## PA1550 FixH family protein in Pseudomonas aeruginosa

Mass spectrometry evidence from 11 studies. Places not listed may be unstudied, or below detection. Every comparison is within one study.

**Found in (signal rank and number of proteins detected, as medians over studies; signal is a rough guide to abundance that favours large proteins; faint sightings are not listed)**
cultured cells (Pseudomonas aeruginosa with Pseudomonas phage WCHPA-P1)  #840 of 3400 (1 study)
cultured cells  #890 of 3100 (8 studies, middle half 710 to 1200)
intracellular in epithelial cells (Pseudomonas aeruginosa with Homo sapiens)  #1400 of 4200 (1 study)
cultured cells (Pseudomonas aeruginosa with Pseudomonas phage phiKZ)  #1600 of 3000 (2 studies, 1300 to 1800)

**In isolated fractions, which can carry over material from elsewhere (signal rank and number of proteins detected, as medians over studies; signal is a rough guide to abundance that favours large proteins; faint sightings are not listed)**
cultured cells, extracellular vesicles  #360 of 1800 (1 study)

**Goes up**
carbenicillin (4 h) vs untreated 4 h control, in Pseudomonas aeruginosa clinical isolate LESB58 grown in cation-adjusted Mueller-Hinton broth: 1.6x (n=4)